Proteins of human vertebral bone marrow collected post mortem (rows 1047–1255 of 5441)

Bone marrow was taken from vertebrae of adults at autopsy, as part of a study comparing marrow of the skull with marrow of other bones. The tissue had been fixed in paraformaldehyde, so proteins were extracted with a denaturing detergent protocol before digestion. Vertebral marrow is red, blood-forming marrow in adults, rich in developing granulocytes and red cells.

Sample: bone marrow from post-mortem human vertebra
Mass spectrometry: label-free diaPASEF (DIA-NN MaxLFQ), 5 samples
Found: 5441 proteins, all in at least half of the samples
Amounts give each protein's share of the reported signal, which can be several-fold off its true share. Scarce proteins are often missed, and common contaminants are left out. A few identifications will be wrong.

Rank	Gene	Description	Abundance (%)
1047	YWHAH	14-3-3 protein eta	0.015
1048	KMT2D	Histone-lysine N-methyltransferase 2D	0.015
1049	FASN	Fatty acid synthase	0.015
1050	EIF2S3	Eukaryotic translation initiation factor 2 subunit 3	0.015
1051	HNRNPAB	Heterogeneous nuclear ribonucleoprotein A/B	0.015
1052	RMDN3	Regulator of microtubule dynamics protein 3	0.015
1053	FCN1	Ficolin-1	0.015
1054	TUBGCP3	Gamma-tubulin complex component 3	0.015
1055	ELOC	Elongin-C	0.015
1056	FSCN1	Fascin	0.015
1057	ARHGEF6	Rho guanine nucleotide exchange factor 6	0.015
1058	RABIF	Guanine nucleotide exchange factor MSS4	0.015
1059	HDLBP	Vigilin	0.014
1060	PDIA5	Protein disulfide-isomerase A5	0.014
1061	PTPA	Serine/threonine-protein phosphatase 2A activator	0.014
1062	IQGAP2	Ras GTPase-activating-like protein IQGAP2	0.014
1063	MAPK14	Mitogen-activated protein kinase 14	0.014
1064	SART3	Spliceosome associated factor 3, U4/U6 recycling protein	0.014
1065	ITIH1	Inter-alpha-trypsin inhibitor heavy chain H1	0.014
1066	AK2	Adenylate kinase 2, mitochondrial	0.014
1067	HEXB	Beta-hexosaminidase subunit beta	0.014
1068	LTA4H	Leukotriene A-4 hydrolase	0.014
1069	ARG1	Arginase-1	0.014
1070	TPR	Nucleoprotein TPR	0.014
1071	COX5B	Cytochrome c oxidase subunit 5B, mitochondrial	0.014
1072	PYCARD	Apoptosis-associated speck-like protein containing a CARD	0.014
1073	CAD	Multifunctional protein CAD	0.014
1074	MYH14	Myosin-14	0.014
1075	MEPE	Matrix extracellular phosphoglycoprotein	0.014
1076	YKT6	Synaptobrevin homolog YKT6	0.014
1077	PADI2	Protein-arginine deiminase type-2	0.014
1078	PAICS	Bifunctional phosphoribosylaminoimidazole carboxylase/phosphoribosylaminoimidazole succinocarboxamide synthetase	0.014
1079	INF2	Inverted formin-2	0.014
1080	DCK	Deoxycytidine kinase	0.014
1081	LCK	Tyrosine-protein kinase Lck	0.014
1082	CD63	CD63 antigen	0.014
1083	KARS1	Lysine--tRNA ligase	0.014
1084	MAP1LC3B2/MAP1LC3B	Microtubule-associated protein 1 light chain 3 beta 2	0.014
1085	CDK6	Cyclin-dependent kinase 6	0.014
1086	SAR1B	Small COPII coat GTPase SAR1B	0.014
1087	HUWE1	E3 ubiquitin-protein ligase HUWE1	0.014
1088	STMN1	Stathmin	0.014
1089	NAMPT	Nicotinamide phosphoribosyltransferase	0.014
1090	GARS1	Glycine--tRNA ligase	0.014
1091	HERC1	Probable E3 ubiquitin-protein ligase HERC1	0.014
1092	EIF4A3	Eukaryotic initiation factor 4A-III	0.014
1093	ATAD1	Outer mitochondrial transmembrane helix translocase	0.014
1094	PCBP2	Poly(rC)-binding protein 2	0.014
1095	PLOD3	Multifunctional procollagen lysine hydroxylase and glycosyltransferase LH3	0.014
1096	CCT6B	T-complex protein 1 subunit zeta-2	0.014
1097	PSMA7	Proteasome subunit alpha type-7	0.014
1098	MSH2	DNA mismatch repair protein Msh2	0.014
1099	SLC2A1	Solute carrier family 2, facilitated glucose transporter member 1	0.014
1100	RTCB	RNA-splicing ligase RtcB homolog	0.014
1101	MTCH2	Mitochondrial carrier homolog 2	0.014
1102	FGR	Tyrosine-protein kinase Fgr	0.014
1103	OXSR1	Serine/threonine-protein kinase OSR1	0.014
1104	ACSF3	Malonate--CoA ligase ACSF3, mitochondrial	0.014
1105	NOMO3/NOMO2	BOS complex subunit NOMO3	0.014
1106	GNAI2	Guanine nucleotide-binding protein G(i) subunit alpha-2	0.014
1107	CYP4F3	Cytochrome P450 4F3	0.014
1108	ARPC1B	Actin-related protein 2/3 complex subunit 1B	0.014
1109	IGKV2-28/IGKV2D-29/IGKV2-40/…	Immunoglobulin kappa variable 2-28	0.014
1110	PFKL	ATP-dependent 6-phosphofructokinase, liver type	0.014
1111	GMPS	GMP synthase [glutamine-hydrolyzing]	0.014
1112	PDCD4	Programmed cell death protein 4	0.014
1113	MSRA	Mitochondrial peptide methionine sulfoxide reductase	0.014
1114	PSMC5	26S proteasome regulatory subunit 8	0.014
1115	C1QC	Complement C1q subcomponent subunit C	0.014
1116	MYADM	Myeloid-associated differentiation marker	0.014
1117	EIF2AK2	Interferon-induced, double-stranded RNA-activated protein kinase	0.014
1118	EIF3I	Eukaryotic translation initiation factor 3 subunit I	0.014
1119	HLA-A	HLA class I histocompatibility antigen, A alpha chain	0.014
1120	TMEM109	Voltage-gated monoatomic cation channel TMEM109	0.014
1121	LGALS9	Galectin-9	0.014
1122	PIGT	GPI-anchor transamidase component PIGT	0.014
1123	CCDC171	Coiled-coil domain-containing protein 171	0.014
1124	DOCK8	Dedicator of cytokinesis protein 8	0.014
1125	SYTL1	Synaptotagmin-like protein 1	0.014
1126	ATP6V0A1	V-type proton ATPase 116 kDa subunit a 1	0.014
1127	TRIM10	Tripartite motif-containing protein 10	0.014
1128	TARS1	Threonine--tRNA ligase 1, cytoplasmic	0.014
1129	DDX18	ATP-dependent RNA helicase DDX18	0.014
1130	ALG13	UDP-N-acetylglucosamine transferase subunit ALG13	0.014
1131	PPAT	Amidophosphoribosyltransferase	0.014
1132	RCSD1	CapZ-interacting protein	0.014
1133	DDX21	Nucleolar RNA helicase 2	0.014
1134	CERT1	Ceramide transfer protein	0.014
1135	FECH	Ferrochelatase, mitochondrial	0.014
1136	SNX12	Sorting nexin-12	0.014
1137	VPS13C	Intermembrane lipid transfer protein VPS13C	0.014
1138	ELP1	Elongator complex protein 1	0.014
1139	ALDH2	Aldehyde dehydrogenase, mitochondrial	0.014
1140	PURA	Transcriptional activator protein Pur-alpha	0.014
1141	DDX23	Probable ATP-dependent RNA helicase DDX23	0.014
1142	HTATSF1	17S U2 SnRNP complex component HTATSF1	0.014
1143	RBBP7	Histone-binding protein RBBP7	0.014
1144	SLC3A2	Amino acid transporter heavy chain SLC3A2	0.014
1145	SYNE3	Nesprin-3	0.014
1146	CDC5L	Cell division cycle 5-like protein	0.014
1147	WRNIP1	ATPase WRNIP1	0.014
1148	TNNT3	Troponin T, fast skeletal muscle	0.014
1149	EIF3L	Eukaryotic translation initiation factor 3 subunit L	0.014
1150	HK1	Hexokinase-1	0.014
1151	LANCL1	Glutathione S-transferase LANCL1	0.014
1152	LSM7	U6 snRNA-associated Sm-like protein LSm7	0.014
1153	ALDH18A1	Delta-1-pyrroline-5-carboxylate synthase	0.014
1154	SLC25A46	Mitochondrial outer membrane protein SLC25A46	0.014
1155	IARS1	Isoleucine--tRNA ligase, cytoplasmic	0.014
1156	LRMDA	Leucine-rich melanocyte differentiation-associated protein	0.014
1157	RAB44	Ras-related protein Rab-44	0.014
1158	ANKFY1	Rabankyrin-5	0.014
1159	ZFC3H1	Zinc finger C3H1 domain-containing protein	0.014
1160	NOC2L	Nucleolar complex protein 2 homolog	0.014
1161	HCLS1	Hematopoietic lineage cell-specific protein	0.014
1162	MRPL47	Large ribosomal subunit protein uL29m	0.014
1163	CFAP251	Cilia- and flagella-associated protein 251	0.014
1164	ARRB2	Beta-arrestin-2	0.014
1165	PLS3	Plastin-3	0.014
1166	PGAM1	Phosphoglycerate mutase 1	0.014
1167	PLBD1	Phospholipase B-like 1	0.014
1168	SRSF1	Serine/arginine-rich splicing factor 1	0.014
1169	TCIRG1	V-type proton ATPase 116 kDa subunit a 3	0.013
1170	MYH7/MYH6	Myosin-7	0.013
1171	MSH6	DNA mismatch repair protein Msh6	0.013
1172	RANBP1	Ran-specific GTPase-activating protein	0.013
1173	VPS11	Vacuolar protein sorting-associated protein 11 homolog	0.013
1174	GTF2I	General transcription factor II-I	0.013
1175	SF3A1	Splicing factor 3A subunit 1	0.013
1176	VASP	Vasodilator-stimulated phosphoprotein	0.013
1177	IGF2R	Cation-independent mannose-6-phosphate receptor	0.013
1178	HNRNPUL1	Heterogeneous nuclear ribonucleoprotein U-like protein 1	0.013
1179	AMBP	Protein AMBP	0.013
1180	SH3GLB2	Endophilin-B2	0.013
1181	NIBAN1	Protein Niban 1	0.013
1182	OLA1	Obg-like ATPase 1	0.013
1183	SRRT	Serrate RNA effector molecule homolog	0.013
1184	FLAD1	FAD synthase	0.013
1185	DYNLL1	Dynein light chain 1, cytoplasmic	0.013
1186	ZDBF2	DBF4-type zinc finger-containing protein 2	0.013
1187	RPL28	Large ribosomal subunit protein eL28	0.013
1188	CASP6	Caspase-6	0.013
1189	SERPINB6	Serpin B6	0.013
1190	COQ6	Ubiquinone biosynthesis monooxygenase COQ6, mitochondrial	0.013
1191	KNTC1	Kinetochore-associated protein 1	0.013
1192	PSMG2	Proteasome assembly chaperone 2	0.013
1193	AFG3L2	Mitochondrial inner membrane m-AAA protease component AFG3L2	0.013
1194	PRC1	Protein regulator of cytokinesis 1	0.013
1195	CHMP6	Charged multivesicular body protein 6	0.013
1196	PRCP	Lysosomal Pro-X carboxypeptidase	0.013
1197	IGLV8-61	Immunoglobulin lambda variable 8-61	0.013
1198	VPS25	Vacuolar protein-sorting-associated protein 25	0.013
1199	MRPL19	Large ribosomal subunit protein bL19m	0.013
1200	POLDIP3	Polymerase delta-interacting protein 3	0.013
1201	CLEC12A	C-type lectin domain family 12 member A	0.013
1202	ATAD3B/ATAD3A	ATPase family AAA domain-containing protein 3B	0.013
1203	PHKA2	Phosphorylase b kinase regulatory subunit alpha, liver isoform	0.013
1204	PRKCSH	Glucosidase 2 subunit beta	0.013
1205	RNH1	Ribonuclease inhibitor	0.013
1206	RASA4B/RASA4	Ras GTPase-activating protein 4B	0.013
1207	TOMM6	Mitochondrial import receptor subunit TOM6 homolog	0.013
1208	CORO7	Coronin-7	0.013
1209	NDUFV1	NADH dehydrogenase [ubiquinone] flavoprotein 1, mitochondrial	0.013
1210	LUC7L/LUC7L2	Putative RNA-binding protein Luc7-like 1	0.013
1211	ACO2	Aconitate hydratase, mitochondrial	0.013
1212	APOC1	Apolipoprotein C-I	0.013
1213	MCEMP1	Mast cell-expressed membrane protein 1	0.013
1214	GMFG	Glia maturation factor gamma	0.013
1215	TIMM44	Mitochondrial import inner membrane translocase subunit TIM44	0.013
1216	F2	Prothrombin	0.013
1217	PPA1	Inorganic pyrophosphatase	0.013
1218	SUPT6H	Transcription elongation factor SPT6	0.013
1219	ERMAP	Erythroid membrane-associated protein	0.013
1220	NIF3L1	NIF3-like protein 1	0.013
1221	PPP2CB/PPP2CA	Serine/threonine-protein phosphatase 2A catalytic subunit beta isoform	0.013
1222	IDH3B	Isocitrate dehydrogenase [NAD] subunit beta, mitochondrial	0.013
1223	IMP4	U3 small nucleolar ribonucleoprotein protein IMP4	0.013
1224	PSPC1	Paraspeckle component 1	0.013
1225	CWF19L1	CWF19-like protein 1	0.013
1226	EPB41	Protein 4.1	0.013
1227	PSMD3	26S proteasome non-ATPase regulatory subunit 3	0.013
1228	ISG15	Ubiquitin-like protein ISG15	0.013
1229	TMEM30A	Cell cycle control protein 50A	0.013
1230	LAS1L	Ribosomal biogenesis protein LAS1L	0.013
1231	SAE1	SUMO-activating enzyme subunit 1	0.013
1232	NLRC4	NLR family CARD domain-containing protein 4	0.013
1233	GCDH	Glutaryl-CoA dehydrogenase, mitochondrial	0.013
1234	PWP1	Periodic tryptophan protein 1 homolog	0.013
1235	RPL22	Large ribosomal subunit protein eL22	0.013
1236	TMEM43	Transmembrane protein 43	0.013
1237	RTN4	Reticulon-4	0.013
1238	STK11IP	Serine/threonine-protein kinase 11-interacting protein	0.013
1239	ACOT2/ACOT1	Acyl-coenzyme A thioesterase 2, mitochondrial	0.013
1240	SUV39H1	Histone-lysine N-methyltransferase SUV39H1	0.013
1241	MKI67	Proliferation marker protein Ki-67	0.013
1242	HINT1	Adenosine 5'-monophosphoramidase HINT1	0.013
1243	SRPRB	Signal recognition particle receptor subunit beta	0.013
1244	FLNB	Filamin-B	0.013
1245	CIAO1	Probable cytosolic iron-sulfur protein assembly protein CIAO1	0.013
1246	DDX46	Probable ATP-dependent RNA helicase DDX46	0.013
1247	ESD	S-formylglutathione hydrolase	0.013
1248	ATP5MG	ATP synthase F(0) complex subunit g, mitochondrial	0.013
1249	DCTN1	Dynactin subunit 1	0.013
1250	FABP3	Fatty acid-binding protein, heart	0.013
1251	FAF2	FAS-associated factor 2	0.013
1252	RRP12	RRP12-like protein	0.013
1253	UBL4A	Ubiquitin-like protein 4A	0.013
1254	ACADS	Short-chain specific acyl-CoA dehydrogenase, mitochondrial	0.013
1255	ADGRE5	Adhesion G protein-coupled receptor E5	0.013